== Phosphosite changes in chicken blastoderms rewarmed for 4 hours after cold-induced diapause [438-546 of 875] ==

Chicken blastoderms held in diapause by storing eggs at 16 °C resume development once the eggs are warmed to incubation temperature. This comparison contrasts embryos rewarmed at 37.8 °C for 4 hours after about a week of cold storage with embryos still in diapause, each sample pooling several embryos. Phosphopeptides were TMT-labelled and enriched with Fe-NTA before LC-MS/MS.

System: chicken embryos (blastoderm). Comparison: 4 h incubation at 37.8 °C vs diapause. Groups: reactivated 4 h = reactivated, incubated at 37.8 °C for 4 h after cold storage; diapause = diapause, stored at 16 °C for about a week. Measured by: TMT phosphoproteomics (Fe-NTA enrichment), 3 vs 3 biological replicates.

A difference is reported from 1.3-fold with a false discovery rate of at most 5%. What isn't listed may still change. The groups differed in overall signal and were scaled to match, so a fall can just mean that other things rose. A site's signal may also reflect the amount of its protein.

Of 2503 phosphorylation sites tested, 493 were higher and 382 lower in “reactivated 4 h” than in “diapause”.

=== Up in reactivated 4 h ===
{"symbol": "V9GW36", "site": "S596+S600", "accession": "V9GW36", "protein_name": "Alpha thalassemia/mental retardation syndrome", "fold": "1.6x", "replicates_agreeing": "3/3"}
{"symbol": "CCNK", "site": "S330+S334", "accession": "F1NCA1", "protein_name": "Uncharacterized protein", "fold": "1.6x", "replicates_agreeing": "3/3"}
{"symbol": "RRP1B", "site": "S238+S239+S246", "accession": "A0A1D5PAP2", "protein_name": "Uncharacterized protein", "fold": "1.6x", "replicates_agreeing": "3/3"}
{"symbol": "PRRC2C", "site": "T1288+S1290", "accession": "A0A3Q2U5P0", "protein_name": "Proline rich coiled-coil 2C", "fold": "1.6x", "replicates_agreeing": "3/3"}
{"symbol": "TOP2A", "site": "S1546+S1547", "accession": "O42130", "protein_name": "DNA topoisomerase 2-alpha", "fold": "1.6x", "replicates_agreeing": "3/3"}
{"symbol": "GPSM1", "site": "S428", "accession": "E1BS79", "protein_name": "G protein signaling modulator 1", "fold": "1.6x", "replicates_agreeing": "3/3"}
{"symbol": "RASAL3", "site": "S100", "accession": "A0A1D5PCF7", "protein_name": "Uncharacterized protein", "fold": "1.6x", "replicates_agreeing": "3/3"}
{"symbol": "NEFM", "site": "S634+T640+T646", "accession": "P16053", "protein_name": "Neurofilament medium polypeptide", "fold": "1.6x", "replicates_agreeing": "3/3"}
{"symbol": "LOC100859302", "site": "S338", "accession": "A0A3Q2U797", "protein_name": "Protein phosphatase 1 regulatory subunit 10", "fold": "1.6x", "replicates_agreeing": "3/3"}
{"symbol": "KDM3B", "site": "S1094", "accession": "A0A1D5NW35", "protein_name": "Lysine demethylase 3B", "fold": "1.6x", "replicates_agreeing": "3/3"}
{"symbol": "V9GW36", "site": "S596", "accession": "V9GW36", "protein_name": "Alpha thalassemia/mental retardation syndrome", "fold": "1.6x", "replicates_agreeing": "3/3"}
{"symbol": "G3BP2", "site": "S225+S227", "accession": "E1C769", "protein_name": "G3BP stress granule assembly factor 2", "fold": "1.6x", "replicates_agreeing": "3/3"}
{"symbol": "AKAP12", "site": "S869", "accession": "A0A1D5PLE4", "protein_name": "A-kinase anchoring protein 12", "fold": "1.6x", "replicates_agreeing": "3/3"}
{"symbol": "BCLAF1", "site": "S512", "accession": "A0A1D5PC74", "protein_name": "BCL2 associated transcription factor 1", "fold": "1.6x", "replicates_agreeing": "3/3"}
{"symbol": "NOLC1", "site": "S478+S479", "accession": "A0A1D5PUU2", "protein_name": "Nucleolar and coiled-body phosphoprotein 1", "fold": "1.6x", "replicates_agreeing": "3/3"}
{"symbol": "LARP7", "site": "S312", "accession": "A0A3Q2UB58", "protein_name": "La ribonucleoprotein domain family member 7", "fold": "1.6x", "replicates_agreeing": "3/3"}
{"symbol": "V9GW36", "site": "S1294+S1298", "accession": "V9GW36", "protein_name": "Alpha thalassemia/mental retardation syndrome", "fold": "1.5x", "replicates_agreeing": "3/3"}
{"symbol": "RCJMB04_15n19", "site": "S134", "accession": "Q5F3I8", "protein_name": "RRM domain-containing protein", "fold": "1.5x", "replicates_agreeing": "3/3"}
{"symbol": "ARHGAP5", "site": "S1220", "accession": "F1NG56", "protein_name": "Rho GTPase activating protein 5", "fold": "1.5x", "replicates_agreeing": "3/3"}
{"symbol": "HDGFRP2", "site": "S71", "accession": "R4GK64", "protein_name": "LEDGF domain-containing protein", "fold": "1.5x", "replicates_agreeing": "3/3"}
{"symbol": "brg1", "site": "S1436", "accession": "Q90753", "protein_name": "BRG1 protein", "fold": "1.5x", "replicates_agreeing": "3/3"}
{"symbol": "SRFBP1", "site": "S246+S252", "accession": "A0A3Q2TUK9", "protein_name": "Serum response factor binding protein 1", "fold": "1.5x", "replicates_agreeing": "3/3"}
{"symbol": "RLIM", "site": "S201", "accession": "A0A1D5NVD1", "protein_name": "RING-type domain-containing protein", "fold": "1.5x", "replicates_agreeing": "3/3"}
{"symbol": "SETD2", "site": "S115", "accession": "A0A3Q3AH13", "protein_name": "Histone-lysine N-methyltransferase", "fold": "1.5x", "replicates_agreeing": "3/3"}
{"symbol": "SON", "site": "T1773+S1779", "accession": "A0A3Q2TXG3", "protein_name": "Uncharacterized protein", "fold": "1.5x", "replicates_agreeing": "3/3"}
{"symbol": "PBRM1", "site": "S1371", "accession": "A0A3Q2UJ59", "protein_name": "Protein polybromo-1", "fold": "1.5x", "replicates_agreeing": "3/3"}
{"symbol": "PYGO2", "site": "S255", "accession": "A0A1D5PT44", "protein_name": "Pygopus family PHD finger 2", "fold": "1.5x", "replicates_agreeing": "3/3"}
{"symbol": "CDK12", "site": "T692", "accession": "E1BUG0", "protein_name": "Cyclin dependent kinase 12", "fold": "1.5x", "replicates_agreeing": "3/3"}
{"symbol": "JC7", "site": "T228+S230", "accession": "Q76MF7", "protein_name": "JC7", "fold": "1.5x", "replicates_agreeing": "3/3"}
{"symbol": "ATF7IP", "site": "S96+S104", "accession": "F1NLP9", "protein_name": "Activating transcription factor 7-interacting protein 1", "fold": "1.5x", "replicates_agreeing": "3/3"}
{"symbol": "RCJMB04_24e3", "site": "S852", "accession": "Q5ZIQ7", "protein_name": "CBF domain-containing protein", "fold": "1.5x", "replicates_agreeing": "3/3"}
{"symbol": "DAB2IP", "site": "S828", "accession": "A0A3Q2UFQ8", "protein_name": "DAB2 interacting protein", "fold": "1.5x", "replicates_agreeing": "3/3"}
{"symbol": "ZC3H18", "site": "S792", "accession": "E1C1G5", "protein_name": "Zinc finger CCCH-type containing 18", "fold": "1.5x", "replicates_agreeing": "3/3"}
{"symbol": "H2AFX", "site": "S127", "accession": "A0A1L1RNY8", "protein_name": "Histone H2A", "fold": "1.5x", "replicates_agreeing": "3/3"}
{"symbol": "A0A3Q2U0J4", "site": "S266", "accession": "A0A3Q2U0J4", "protein_name": "Uncharacterized protein", "fold": "1.5x", "replicates_agreeing": "3/3"}
{"symbol": "NOLC1", "site": "S568+S569+S570", "accession": "A0A1D5PUU2", "protein_name": "Nucleolar and coiled-body phosphoprotein 1", "fold": "1.5x", "replicates_agreeing": "3/3"}
{"symbol": "AAK1", "site": "S597", "accession": "A0A1D5NWL7", "protein_name": "AP2 associated kinase 1", "fold": "1.5x", "replicates_agreeing": "3/3"}
{"symbol": "MSH6", "site": "S300", "accession": "A0A1I7Q445", "protein_name": "DNA mismatch repair protein", "fold": "1.5x", "replicates_agreeing": "3/3"}
{"symbol": "MAP1B", "site": "S1482+S1487+S1490", "accession": "E1C1Q2", "protein_name": "Microtubule associated protein 1B", "fold": "1.5x", "replicates_agreeing": "3/3"}
{"symbol": "MTDH", "site": "S369", "accession": "A0A1D5PR60", "protein_name": "Uncharacterized protein", "fold": "1.5x", "replicates_agreeing": "3/3"}
{"symbol": "MAP1B", "site": "S1482+S1487", "accession": "E1C1Q2", "protein_name": "Microtubule associated protein 1B", "fold": "1.5x", "replicates_agreeing": "3/3"}
{"symbol": "MASTL", "site": "S595+S608", "accession": "E1C2I2", "protein_name": "Serine/threonine-protein kinase greatwall", "fold": "1.5x", "replicates_agreeing": "3/3"}
{"symbol": "AP3B2", "site": "S272", "accession": "A0A1D5PWA7", "protein_name": "AP-3 complex subunit beta", "fold": "1.5x", "replicates_agreeing": "3/3"}
{"symbol": "FXR1", "site": "S603", "accession": "Q5F3S6", "protein_name": "Uncharacterized protein", "fold": "1.5x", "replicates_agreeing": "3/3"}
{"symbol": "DHRS11", "site": "S192", "accession": "Q71R50", "protein_name": "Dehydrogenase/reductase SDR family member 11", "fold": "1.5x", "replicates_agreeing": "3/3"}
{"symbol": "PPWD1", "site": "S13", "accession": "F1NAJ2", "protein_name": "Peptidylprolyl isomerase domain and WD repeat containing 1", "fold": "1.5x", "replicates_agreeing": "3/3"}
{"symbol": "FAM21C", "site": "S607", "accession": "F1NZV4", "protein_name": "CAP-ZIP_m domain-containing protein", "fold": "1.5x", "replicates_agreeing": "3/3"}
{"symbol": "NOP14", "site": "T772", "accession": "E1C936", "protein_name": "NOP14 nucleolar protein", "fold": "1.5x", "replicates_agreeing": "3/3"}
{"symbol": "SEC31B", "site": "S813", "accession": "A0A3Q2TX69", "protein_name": "SEC31 homolog B, COPII coat complex component", "fold": "1.5x", "replicates_agreeing": "3/3"}
{"symbol": "SAFB2", "site": "S47", "accession": "H9KZ12", "protein_name": "Uncharacterized protein", "fold": "1.5x", "replicates_agreeing": "3/3"}
{"symbol": "E1BV10", "site": "S249+S253", "accession": "E1BV10", "protein_name": "Chromosome alignment maintaining phosphoprotein 1", "fold": "1.5x", "replicates_agreeing": "3/3"}
{"symbol": "SEC24B", "site": "S374", "accession": "A0A1D5PXG5", "protein_name": "Uncharacterized protein", "fold": "1.5x", "replicates_agreeing": "3/3"}
{"symbol": "SRSF1", "site": "S199+S201", "accession": "Q5ZML3", "protein_name": "Serine/arginine-rich splicing factor 1", "fold": "1.5x", "replicates_agreeing": "3/3"}
{"symbol": "MORC1", "site": "S614", "accession": "A0A3Q3B150", "protein_name": "MORC family CW-type zinc finger 2", "fold": "1.5x", "replicates_agreeing": "3/3"}

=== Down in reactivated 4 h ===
{"gene_or_accession": "D0VX27", "site": "S59", "accession": "D0VX27", "description": "Mitochondrial ubiquinol-cytochrome c reductase 7.2 kda protein", "fold": "1.4x", "replicates_agreeing": "3/3"}
{"gene_or_accession": "MAP1B", "site": "T1355", "accession": "E1C1Q2", "description": "Microtubule associated protein 1B", "fold": "1.4x", "replicates_agreeing": "3/3"}
{"gene_or_accession": "JC7", "site": "S283", "accession": "Q76MF7", "description": "JC7", "fold": "1.4x", "replicates_agreeing": "3/3"}
{"gene_or_accession": "LEMD3", "site": "S223", "accession": "F1NHX3", "description": "LEM domain containing 3", "fold": "1.4x", "replicates_agreeing": "3/3"}
{"gene_or_accession": "TFEW", "site": "S441", "accession": "Q4ADG4", "description": "Ovotransferrin", "fold": "1.4x", "replicates_agreeing": "3/3"}
{"gene_or_accession": "MAP4", "site": "S648", "accession": "A0A1D5NW88", "description": "Microtubule-associated protein", "fold": "1.4x", "replicates_agreeing": "3/3"}
{"gene_or_accession": "TJAP1", "site": "S429", "accession": "E1C4Y9", "description": "Uncharacterized protein", "fold": "1.4x", "replicates_agreeing": "3/3"}
{"gene_or_accession": "TMEM55A", "site": "S33", "accession": "A0A1D5PD65", "description": "Phosphatidylinositol-4,5-bisphosphate 4-phosphatase", "fold": "1.4x", "replicates_agreeing": "3/3"}
{"gene_or_accession": "TNKS1BP1", "site": "S209", "accession": "A0A3Q2U400", "description": "Tankyrase 1 binding protein 1", "fold": "1.4x", "replicates_agreeing": "3/3"}
{"gene_or_accession": "A0A1D5P7T2", "site": "S124", "accession": "A0A1D5P7T2", "description": "Uncharacterized protein", "fold": "1.4x", "replicates_agreeing": "3/3"}
{"gene_or_accession": "NUP58", "site": "T330", "accession": "Q5ZKL1", "description": "Uncharacterized protein", "fold": "1.4x", "replicates_agreeing": "3/3"}
{"gene_or_accession": "LOC100859850", "site": "S132", "accession": "A0A1L1RUD0", "description": "Uncharacterized protein", "fold": "1.4x", "replicates_agreeing": "3/3"}
{"gene_or_accession": "A0A1D5PJY5", "site": "S266", "accession": "A0A1D5PJY5", "description": "RNA polymerase II subunit M", "fold": "1.4x", "replicates_agreeing": "3/3"}
{"gene_or_accession": "A0A1D5P7P0", "site": "S1307", "accession": "A0A1D5P7P0", "description": "", "fold": "1.4x", "replicates_agreeing": "3/3"}
{"gene_or_accession": "CENPR", "site": "S33+S45+S46", "accession": "Q1T763", "description": "Centromere protein R", "fold": "1.4x", "replicates_agreeing": "3/3"}
{"gene_or_accession": "FAM134C", "site": "S297", "accession": "A0A3Q2UKZ0", "description": "RETREG1-3/ARL6IP-like N-terminal reticulon-homology domain-containing protein", "fold": "1.4x", "replicates_agreeing": "3/3"}
{"gene_or_accession": "PRRC2C", "site": "S1532", "accession": "A0A3Q2U5P0", "description": "Proline rich coiled-coil 2C", "fold": "1.4x", "replicates_agreeing": "3/3"}
{"gene_or_accession": "E1C4H3", "site": "S100", "accession": "E1C4H3", "description": "Uncharacterized protein", "fold": "1.4x", "replicates_agreeing": "3/3"}
{"gene_or_accession": "LRP4", "site": "S1893", "accession": "A0A1D5PKF3", "description": "LDL receptor related protein 4", "fold": "1.4x", "replicates_agreeing": "3/3"}
{"gene_or_accession": "TNIP1", "site": "S263", "accession": "F1NQ66", "description": "TNFAIP3 interacting protein 1", "fold": "1.4x", "replicates_agreeing": "3/3"}
{"gene_or_accession": "EPS15L1", "site": "S229", "accession": "F1P2G2", "description": "Epidermal growth factor receptor pathway substrate 15 like 1", "fold": "1.4x", "replicates_agreeing": "3/3"}
{"gene_or_accession": "TMEM184B", "site": "S405", "accession": "F1N8R0", "description": "Uncharacterized protein", "fold": "1.4x", "replicates_agreeing": "3/3"}
{"gene_or_accession": "NPDC1", "site": "S234", "accession": "A0A3Q2U7M3", "description": "POU-specific domain-containing protein", "fold": "1.4x", "replicates_agreeing": "3/3"}
{"gene_or_accession": "VTG3", "site": "S1056", "accession": "A0A3Q2U347", "description": "Vitellogenin-3", "fold": "1.4x", "replicates_agreeing": "3/3"}
{"gene_or_accession": "FNBP1", "site": "S296", "accession": "A0A3Q2UE53", "description": "Formin binding protein 1", "fold": "1.4x", "replicates_agreeing": "3/3"}
{"gene_or_accession": "NCL", "site": "T85", "accession": "P15771", "description": "Nucleolin", "fold": "1.4x", "replicates_agreeing": "3/3"}
{"gene_or_accession": "B4XN22", "site": "S365", "accession": "B4XN22", "description": "Interferon gamma receptor 1", "fold": "1.4x", "replicates_agreeing": "3/3"}
{"gene_or_accession": "RCJMB04_17k14", "site": "S6", "accession": "Q5ZJJ4", "description": "Golgi apparatus membrane protein TVP23 homolog", "fold": "1.4x", "replicates_agreeing": "3/3"}
{"gene_or_accession": "MISP", "site": "S615", "accession": "A0A3Q2UCA1", "description": "Uncharacterized protein", "fold": "1.4x", "replicates_agreeing": "3/3"}
{"gene_or_accession": "CBY1", "site": "S20", "accession": "E1BT07", "description": "Uncharacterized protein", "fold": "1.4x", "replicates_agreeing": "3/3"}
{"gene_or_accession": "ATOX1", "site": "S69", "accession": "F1P2A1", "description": "HMA domain-containing protein", "fold": "1.4x", "replicates_agreeing": "3/3"}
{"gene_or_accession": "BIRC6", "site": "S1122", "accession": "F1NLF6", "description": "Baculoviral IAP repeat containing 6", "fold": "1.4x", "replicates_agreeing": "3/3"}
{"gene_or_accession": "SON", "site": "T1870", "accession": "A0A3Q2TXG3", "description": "Uncharacterized protein", "fold": "1.4x", "replicates_agreeing": "3/3"}
{"gene_or_accession": "VTG3", "site": "S174", "accession": "A0A3Q2U347", "description": "Vitellogenin-3", "fold": "1.4x", "replicates_agreeing": "3/3"}
{"gene_or_accession": "PSMD1", "site": "T273", "accession": "A0A1D5PI39", "description": "26S proteasome non-ATPase regulatory subunit 1", "fold": "1.4x", "replicates_agreeing": "3/3"}
{"gene_or_accession": "YAP1", "site": "S396", "accession": "A0A1D5PM63", "description": "Transcriptional coactivator YAP1", "fold": "1.4x", "replicates_agreeing": "3/3"}
{"gene_or_accession": "KHSRP", "site": "S542", "accession": "Q8UVD9", "description": "Far upstream element-binding protein 2", "fold": "1.4x", "replicates_agreeing": "3/3"}
{"gene_or_accession": "VTG2", "site": "S1194", "accession": "F1NFL6", "description": "Vitellogenin-2", "fold": "1.4x", "replicates_agreeing": "3/3"}
{"gene_or_accession": "SAAL1", "site": "S230", "accession": "R4GIB7", "description": "Uncharacterized protein", "fold": "1.4x", "replicates_agreeing": "3/3"}
{"gene_or_accession": "RCJMB04_25k20", "site": "S525", "accession": "Q5ZIJ6", "description": "SAM domain-containing protein", "fold": "1.4x", "replicates_agreeing": "3/3"}
{"gene_or_accession": "PTPN14", "site": "S646", "accession": "F1NVR5", "description": "Protein tyrosine phosphatase non-receptor type 14", "fold": "1.4x", "replicates_agreeing": "3/3"}
{"gene_or_accession": "AKAP12", "site": "S527", "accession": "A0A1D5PLE4", "description": "A-kinase anchoring protein 12", "fold": "1.4x", "replicates_agreeing": "3/3"}
{"gene_or_accession": "SLC20A1", "site": "S322", "accession": "F1P3I3", "description": "Phosphate transporter", "fold": "1.4x", "replicates_agreeing": "3/3"}
{"gene_or_accession": "SPECC1L", "site": "S385", "accession": "Q2KN97", "description": "Cytospin-A", "fold": "1.4x", "replicates_agreeing": "3/3"}
{"gene_or_accession": "RCJMB04_4l20", "site": "S161", "accession": "Q5ZLV0", "description": "t-SNARE coiled-coil homology domain-containing protein", "fold": "1.4x", "replicates_agreeing": "3/3"}
{"gene_or_accession": "VTG3", "site": "S157+S158", "accession": "Q91025", "description": "Vitellogenin-3", "fold": "1.4x", "replicates_agreeing": "3/3"}
{"gene_or_accession": "P02752", "site": "S208+S212+S213+S214", "accession": "P02752", "description": "Riboflavin-binding protein", "fold": "1.4x", "replicates_agreeing": "3/3"}
{"gene_or_accession": "RCJMB04_3c5", "site": "S317", "accession": "Q5ZM53", "description": "ENTH domain-containing protein", "fold": "1.4x", "replicates_agreeing": "3/3"}
{"gene_or_accession": "MAP1B", "site": "S1823+S1830", "accession": "E1C1Q2", "description": "Microtubule associated protein 1B", "fold": "1.4x", "replicates_agreeing": "3/3"}
{"gene_or_accession": "ZNF609", "site": "S805", "accession": "A0A1D5PJ02", "description": "C2H2-type domain-containing protein", "fold": "1.4x", "replicates_agreeing": "3/3"}
{"gene_or_accession": "LOC107054877", "site": "T177+S181", "accession": "A0A3Q3A2K4", "description": "Uncharacterized protein", "fold": "1.4x", "replicates_agreeing": "3/3"}
{"gene_or_accession": "F1NK33", "site": "S276", "accession": "F1NK33", "description": "Family with sequence similarity 189 member A2", "fold": "1.4x", "replicates_agreeing": "3/3"}
{"gene_or_accession": "ITGB1", "site": "Y788", "accession": "F1N8N7", "description": "Integrin beta", "fold": "1.4x", "replicates_agreeing": "3/3"}
{"gene_or_accession": "SCAF11", "site": "S510", "accession": "A0A1D5PYN0", "description": "RING-type domain-containing protein", "fold": "1.4x", "replicates_agreeing": "3/3"}
{"gene_or_accession": "LSP1P1", "site": "S200", "accession": "Q5F3Y0", "description": "Lymphocyte-specific protein 1 pseudo 1", "fold": "1.4x", "replicates_agreeing": "3/3"}